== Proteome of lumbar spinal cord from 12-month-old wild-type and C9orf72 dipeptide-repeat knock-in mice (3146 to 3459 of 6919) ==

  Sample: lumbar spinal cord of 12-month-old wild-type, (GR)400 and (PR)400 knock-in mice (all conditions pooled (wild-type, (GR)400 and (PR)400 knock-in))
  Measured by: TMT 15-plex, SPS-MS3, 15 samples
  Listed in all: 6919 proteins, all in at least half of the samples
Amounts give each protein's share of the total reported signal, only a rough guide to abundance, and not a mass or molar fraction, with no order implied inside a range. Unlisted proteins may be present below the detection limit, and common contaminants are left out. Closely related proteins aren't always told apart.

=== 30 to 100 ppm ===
  Serine/threonine-protein kinase LMTK1 (Aatk)
  Putative protein-lysine deacylase ABHD14B (Abhd14b)
  Peroxisomal acyl-coenzyme A oxidase 3 (Acox3)
  Adenylate kinase isoenzyme 5 (Ak5)
  Alkaline phosphatase, tissue-nonspecific isozyme (Alpl)
  Protein AMBP (Ambp)
  N-acetylglucosamine-6-phosphate deacetylase (Amdhd2)
  Ankyrin repeat and IBR domain-containing protein 1 (Ankib1)
  AP-3 complex subunit beta-1 (Ap3b1)
  Rho GDP-dissociation inhibitor 2 (Arhgdib)
  ADP-ribosylation factor-like protein 2-binding protein (Arl2bp)
  Armadillo repeat-containing protein 8 (Armc8)
  Armadillo-like helical domain-containing protein 3 (Armh3)
  Arginyl-tRNA--protein transferase 1 (Ate1)
  2-oxoisovalerate dehydrogenase subunit beta, mitochondrial (Bckdhb)
  Bridge-like lipid transfer protein family member 3B (Bltp3b)
  bMERB domain-containing protein 1 (Bmerb1)
  Vesicle transport protein SEC20 (Bnip1)
  BSD domain-containing protein 1 (Bsdc1)
  Mitotic checkpoint protein BUB3 (Bub3)
  C2 domain-containing protein 5 (C2cd5)
  Voltage-dependent L-type calcium channel subunit beta-1 (Cacnb1)
  Capping protein, Arp2/3 and myosin-I linker protein 2 (Carmil2)
  Caspase-9 (Casp9)
  Cell division cycle and apoptosis regulator protein 1 (Ccar1)
  Cell division cycle 5-like protein (Cdc5l)
  Ceramide synthase 2 (Cers2)
  Complement factor B (Cfb)
  Choline/ethanolamine kinase (Chkb)
  Charged multivesicular body protein 1B1 (Chmp1b1)
  Charged multivesicular body protein 2a (Chmp2a)
  Charged multivesicular body protein 7 (Chmp7)
  H(+)/Cl(-) exchange transporter 6 (Clcn6)
  Mitochondrial disaggregase (Clpb)
  Atypical kinase COQ8A, mitochondrial (Coq8a)
  Ketimine reductase mu-crystallin (Crym)
  Lysosomal protective protein (Ctsa)
  Procathepsin L (Ctsl)
  Cortactin-binding protein 2 (Cttnbp2)
  DDB1- and CUL4-associated factor 7 (Dcaf7)
  Dynactin subunit 6 (Dctn6)
  DEP domain-containing mTOR-interacting protein (Deptor)
  Death-inducer obliterator 1 (Dido1)
  Dipeptidyl peptidase 2 (Dpp7)
  Dual specificity tyrosine-phosphorylation-regulated kinase 1A (Dyrk1a/Dyrk1b)
  Eukaryotic translation elongation factor 1 epsilon-1 (Eef1e1)
  Eukaryotic translation initiation factor 3 subunit G (Eif3g)
  Very long chain fatty acid elongase 4 (Elovl4)
  Elongator complex protein 4 (Elp4)
  Emerin (Emd)
  Ephrin type-B receptor 1 (Ephb1)
  ERO1-like protein alpha (Ero1a)
  Prothrombin (F2)
  Protein FAM136A (Fam136a)
  Protein FAM98A (Fam98a)
  Protein FAM98B (Fam98b)
  Ras GTPase-activating protein-binding protein 1 (G3bp1)
  Transcriptional repressor p66-beta (Gatad2b)
  Lysophospholipase D GDPD1 (Gdpd1)
  Gem-associated protein 5 (Gemin5)
  FAD-linked sulfhydryl oxidase ALR (Gfer)
  Ribosome-releasing factor 2, mitochondrial (Gfm2)
  Glycine N-acyltransferase (Glyat)
  Guanine nucleotide-binding protein subunit beta-4 (Gnb4)
  N-acetylglucosamine-6-sulfatase (Gns)
  Glypican-5 (Gpc5)
  G-protein coupled receptor 37-like 1 (Gpr37l1)
  General transcription factor II-I (Gtf2i)
  Holocytochrome c-type synthase (Hccs)
  Histone deacetylase 5 (Hdac5)
  Hephaestin (Heph)
  Protein HTATIP2 (Htatip2)
  Protein Red (Ik)
  Phosphatidylinositol 4,5-bisphosphate 5-phosphatase A (Inpp5j)
  E3 ubiquitin-protein ligase Itchy (Itch)
  Integrin alpha-1 (Itga1)
  Integral membrane protein 2C (Itm2c)
  Tyrosine-protein kinase JAK1 (Jak1)
  BTB/POZ domain-containing protein KCTD12 (Kctd12)
  Lipid droplet-associated hydrolase (Ldah)
  Protein lin-7 homolog A (Lin7a)
  Serine/threonine-protein kinase LMTK3 (Lmtk3)
  Acyl-CoA:lysophosphatidylglycerol acyltransferase 1 (Lpgat1)
  Acyl-protein thioesterase 1 (Lypla1)
  Mitogen-activated protein kinase kinase kinase 4 (Map3k4)
  Mitogen-activated protein kinase kinase kinase kinase 2 (Map4k2)
  Acyl-coenzyme A thioesterase MBLAC2 (Mblac2)
  Membrane-bound acylglycerophosphatidylinositol O-acyltransferase MBOAT7 (Mboat7)
  LRP chaperone MESD (Mesd)
  Mid1-interacting protein 1 (Mid1ip1)
  Large ribosomal subunit protein uL16m (Mrpl16)
  Large ribosomal subunit protein uL3m (Mrpl3)
  Small ribosomal subunit protein mS26 (Mrps26)
  Small ribosomal subunit protein uS9m (Mrps9)
  MYG1 exonuclease (Myg1)
  Myoferlin (Myof)
  Alpha-N-acetylgalactosaminidase (Naga)
  SH2/SH3 adapter protein Nck1 (Nck1)
  Complex I intermediate-associated protein 30, mitochondrial (Ndufaf1)
  N-terminal EF-hand calcium-binding protein 2 (Necab2)
  Nucleolar protein 3 (Nol3)
  Probable aminopeptidase NPEPL1 (Npepl1)
  Nardilysin (Nrdc)
  Neurexin-2 (Nrxn2)
  Sterol-4-alpha-carboxylate 3-dehydrogenase, decarboxylating (Nsdhl)
  NudC domain-containing protein 3 (Nudcd3)
  Protein odr-4 homolog (Odr4)
  Noelin (Olfm1)
  tRNA N6-adenosine threonylcarbamoyltransferase (Osgep)
  Deubiquitinase OTUD6B (Otud6b)
  Oxidoreductase NAD-binding domain-containing protein 1 (Oxnad1)
  Peroxisomal N(1)-acetyl-spermine/spermidine oxidase (Paox)
  Poly [ADP-ribose] polymerase 1 (Parp1)
  [Pyruvate dehydrogenase (acetyl-transferring)] kinase isozyme 1, mitochondrial (Pdk1)
  Phosphatase and actin regulator 1 (Phactr1)
  Phytanoyl-CoA dioxygenase domain-containing protein 1 (Phyhd1)
  1-phosphatidylinositol 3-phosphate 5-kinase (Pikfyve)
  Platelet-activating factor acetylhydrolase (Pla2g7)
  Pleckstrin homology domain-containing family A member 7 (Plekha7)
  Polymerase delta-interacting protein 3 (Poldip3)
  Peptidyl-prolyl cis-trans isomerase H (Ppih)
  Peptidyl-prolyl cis-trans isomerase-like 1 (Ppil1)
  Serine/threonine-protein phosphatase 2A catalytic subunit beta isoform (Ppp2cb)
  Serine/threonine-protein phosphatase 2B catalytic subunit beta isoform (Ppp3cb)
  cAMP-dependent protein kinase catalytic subunit beta (Prkacb)
  Vitamin K-dependent protein S (Pros1)
  PH and SEC7 domain-containing protein 2 (Psd2)
  Tyrosine-protein phosphatase non-receptor type 9 (Ptpn9)
  Peptidyl-tRNA hydrolase 2, mitochondrial (Ptrh2)
  Paxillin (Pxn)
  Ras-related protein Rab-37 (Rab37)
  mRNA export factor (Rae1)
  Ral GTPase-activating protein subunit beta (Ralgapb)
  RNA-binding protein 25 (Rbm25)
  Riboflavin kinase (Rfk)
  Raftlin-2 (Rftn2)
  Regulator of microtubule dynamics protein 1 (Rmdn1)
  E3 ubiquitin-protein ligase RNF114 (Rnf114)
  E3 ubiquitin-protein ligase RNF123 (Rnf123)
  RING finger protein 141 (Rnf141)
  Roundabout homolog 2 (Robo2)
  Protein XRP2 (Rp2)
  Small ribosomal subunit protein uS19 (Rps15)
  Small ribosomal subunit protein eS21 (Rps21)
  Replication termination factor 2 (Rtf2)
  RUS family member 1 (Rusf1)
  RWD domain-containing protein 1 (Rwdd1)
  Store-operated calcium entry-associated regulatory factor (Saraf)
  SAP domain-containing ribonucleoprotein (Sarnp)
  Protein SCAI (Scai)
  Selenocysteine lyase (Scly)
  Sodium channel protein type 2 subunit alpha (Scn2a)
  Selenoprotein F (Selenof)
  Actin-histidine N-methyltransferase (Setd3)
  Solute carrier family 12 member 9 (Slc12a9)
  Sodium/calcium exchanger 3 (Slc8a3)
  Cytospin-A (Specc1l)
  Msx2-interacting protein (Spen)
  Single-stranded DNA-binding protein, mitochondrial (Ssbp1)
  SH3 and cysteine-rich domain-containing protein 2 (Stac2)
  Double-stranded RNA-binding protein Staufen homolog 2 (Stau2)
  Syntaxin-4 (Stx4)
  FACT complex subunit SPT16 (Supt16h)
  Nesprin-2 (Syne2)
  Synaptotagmin-11 (Syt11)
  Synaptotagmin-like protein 2 (Sytl2)
  Phosphatidate cytidylyltransferase, mitochondrial (Tamm41)
  TBC1 domain family member 24 (Tbc1d24)
  T-complex protein 11-like protein 1 (Tcp11l1)
  Tudor domain-containing protein 7 (Tdrd7)
  Transforming growth factor-beta receptor-associated protein 1 (Tgfbrap1)
  Thrombospondin-1 (Thbs1)
  THO complex subunit 3 (Thoc3)
  Transmembrane protein 214 (Tmem214)
  Tropomodulin-1 (Tmod1)
  Tenascin (Tnc)
  Traf2 and NCK-interacting protein kinase (Tnik)
  Tensin-2 (Tns2)
  Trafficking protein particle complex subunit 4 (Trappc4)
  Tubulin gamma-2 chain (Tubg2/Tubg1)
  Ubiquitin-conjugating enzyme E2 J1 (Ube2j1)
  Uridine-cytidine kinase 1 (Uck1)
  Ubiquitin carboxyl-terminal hydrolase 19 (Usp19)
  Vasodilator-stimulated phosphoprotein (Vasp)
  Vitronectin (Vtn)
  Tryptophan--tRNA ligase, mitochondrial (Wars2)
  WW domain-binding protein 11 (Wbp11)
  Zinc finger CCCH-type antiviral protein 1 (Zc3hav1)
  BUB3-interacting and GLEBS motif-containing protein ZNF207 (Znf207)
  Zinc finger protein 638 (Znf638)
  Outer kinetochore KNL1 complex subunit ZWINT (Zwint)

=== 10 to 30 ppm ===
  ATP-binding cassette sub-family C member 4 (Abcc4)
  sn-1-specific diacylglycerol lipase ABHD11 (Abhd11)
  N-acyl-aromatic-L-amino acid amidohydrolase (carboxylate-forming) (Acy3)
  Adhesion G protein-coupled receptor L1 (Adgrl1)
  Cytosolic carboxypeptidase 1 (Agtpbp1)
  ADP-ribosylation factor GTPase-activating protein 3 (Arfgap3)
  Rho GTPase-activating protein 12 (Arhgap12)
  Astrotactin-1 (Astn1)
  Autophagy-related protein 16-1 (Atg16l1)
  Autophagy protein 5 (Atg5)
  BRISC and BRCA1-A complex member 2 (Babam2)
  BTB/POZ domain-containing protein 8 (Btbd8)
  Voltage-dependent P/Q-type calcium channel subunit alpha-1A (Cacna1a)
  Voltage-dependent calcium channel gamma-2 subunit (Cacng2)
  Calpain-7 (Capn7)
  Coiled-coil domain-containing protein 50 (Ccdc50)
  Cyclin-dependent kinase inhibitor 1B (Cdkn1b)
  Chitinase-like protein 3 (Chil3/Chil4)
  Metal transporter CNNM1 (Cnnm1)
  Collagen alpha-1(XXVIII) chain (Col28a1)
  Coatomer subunit epsilon (Cope)
  Oxygen-dependent coproporphyrinogen-III oxidase, mitochondrial (Cpox)
  Complement component receptor 1-like protein (Cr1l)
  Lambda-crystallin homolog (Cryl1)
  Cleavage stimulation factor subunit 2 (Cstf2)
  Cathepsin Z (Ctsz)
  Uncharacterized protein C6orf47 homolog (D17h6s53e)
  Small ribosomal subunit protein mS29 (Dap3)
  Enoyl-CoA hydratase domain-containing protein 2, mitochondrial (Echdc2)
  Enhancer of mRNA-decapping protein 3 (Edc3)
  Endothelial differentiation-related factor 1 (Edf1)
  Selenocysteine-specific elongation factor (Eefsec)
  Translation initiation factor eIF2B subunit alpha (Eif2b1)
  Bifunctional epoxide hydrolase 2 (Ephx2)
  Protein EVI2A (Evi2a)
  Fas apoptotic inhibitory molecule 1 (Faim)
  Protein FAM135B (Fam135b)
  RNA 2'-O-methyltransferase FBLL1 (Fbll1)
  Adrenodoxin, mitochondrial (Fdx1)
  FHF complex subunit HOOK interacting protein 2A (Fhip2a)
  UAP56-interacting factor (Fyttd1)
  Lysosomal acid glucosylceramidase (Gba1)
  GDNF family receptor alpha-2 (Gfra2)
  Mannose-1-phosphate guanylyltransferase catalytic subunit beta (Gmppb)
  Guanine nucleotide-binding protein G(I)/G(S)/G(O) subunit gamma-2 (Gng2)
  Glutamate receptor 4 (Gria4)
  H-2 class I histocompatibility antigen, D-B alpha chain (H2-D1)
  Hepatoma-derived growth factor-related protein 3 (Hdgfl3)
  Protein HID1 (Hid1)
  HCLS1-binding protein 3 (Hs1bp3)
  3-keto-steroid reductase/17-beta-hydroxysteroid dehydrogenase 7 (Hsd17b7)
  Ig gamma-1 chain C region secreted form (Ighg1)
  IQ motif and SEC7 domain-containing protein 2 (Iqsec2)
  Integrin beta-2 (Itgb2)
  Jupiter microtubule associated homolog 1 (Jpt1)
  Inward rectifier potassium channel 16 (Kcnj16)
  Ketohexokinase (Khk)
  Kinesin-like protein KIF1B (Kif1b)
  Kinesin-associated protein 3 (Kifap3)
  Ragulator complex protein LAMTOR1 (Lamtor1)
  U6 snRNA-associated Sm-like protein LSm6 (Lsm6)
  Dolichyl-diphosphooligosaccharide--protein glycosyltransferase subunit MAGT1 (Magt1)
  Mitogen-activated protein kinase 8 (Mapk8)
  Melanoma inhibitory activity protein 2 (Mia2)
  MMS19 nucleotide excision repair protein homolog (Mms19)
  Large ribosomal subunit protein uL22m (Mrpl22)
  Small ribosomal subunit protein bS6m (Mrps6)
  NADH dehydrogenase [ubiquinone] 1 alpha subcomplex assembly factor 3 (Ndufaf3)
  Arginine-hydroxylase NDUFAF5, mitochondrial (Ndufaf5)
  Adaptin ear-binding coat-associated protein 2 (Necap2)
  NF-kappa-B-repressing factor (Nkrf)
  Nuclear pore complex protein Nup133 (Nup133)
  OCIA domain-containing protein 2 (Ociad2)
  Protein PBDC1 (Pbdc1)
  Pterin-4-alpha-carbinolamine dehydratase (Pcbd1)
  Pericentriolar material 1 protein (Pcm1)
  Proliferating cell nuclear antigen (Pcna)
  Programmed cell death protein 10 (Pdcd10)
  Retinal rod rhodopsin-sensitive cGMP 3',5'-cyclic phosphodiesterase subunit delta (Pde6d)
  PDZ and LIM domain protein 4 (Pdlim4)
  Phosphatidylinositol 4-kinase type 2-alpha (Pi4k2a)
  Phosphatidylinositol 4-kinase beta (Pi4kb)
  Protoporphyrinogen oxidase (Ppox)
  Protein phosphatase 1 regulatory subunit 1A (Ppp1r1a)
  Serine/threonine-protein phosphatase 4 regulatory subunit 4 (Ppp4r4)
  Peroxiredoxin-4 (Prdx4)
  Parathymosin (Ptms)
  Partner of Y14 and mago (Pym1)
  Ras-related protein Rab-30 (Rab30)
  Rab GTPase-activating protein 1-like (Rabgap1l)
  RAS guanyl-releasing protein 2 (Rasgrp2)
  RNA-binding motif protein, X chromosome (Rbmx)
  Antiviral innate immune response receptor RIG-I (Rigi)
  Secernin-2 (Scrn2)
  Semaphorin-4A (Sema4a)
  SHC-transforming protein 3 (Shc3)
  Shiftless antiviral inhibitor of ribosomal frameshifting protein homolog (Shfl)
  Sonic hedgehog protein (Shh)
  Vesicular glutamate transporter 1 (Slc17a7)
  Small nuclear ribonucleoprotein F (Snrpf)
  Extracellular superoxide dismutase [Cu-Zn] (Sod3)
  Mitochondrial inner membrane m-AAA protease component paraplegin (Spg7)
  Signal recognition particle receptor subunit alpha (Srpra)
  Serine racemase (Srr)
  Serine/arginine-rich splicing factor 10 (Srsf10)
  Striatin-interacting protein 1 (Strip1)
  Syntaxin-18 (Stx18)
  Syntaxin-1A (Stx1a)
  SURP and G-patch domain-containing protein 2 (Sugp2)
  SUZ RNA-binding domain-containing (Szrd1)
  TGF-beta-activated kinase 1 and MAP3K7-binding protein 1 (Tab1)
  Metalloproteinase inhibitor 2 (Timp2)
  Triokinase/FMN cyclase (Tkfc)
  Transmembrane emp24 domain-containing protein 4 (Tmed4)
  E3 ubiquitin-protein ligase TRIM9 (Trim9)
  Tumor protein p53-inducible protein 11 (Trp53i11)
  Tubby-related protein 3 (Tulp3)
  Thioredoxin domain-containing protein 9 (Txndc9)
  U2 snRNP-associated SURP motif-containing protein (U2surp)
  Ubiquilin-4 (Ubqln4)
  Vesicle transport protein USE1 (Use1)
  ATPase WRNIP1 (Wrnip1)
  YTH domain-containing family protein 1 (Ythdf1)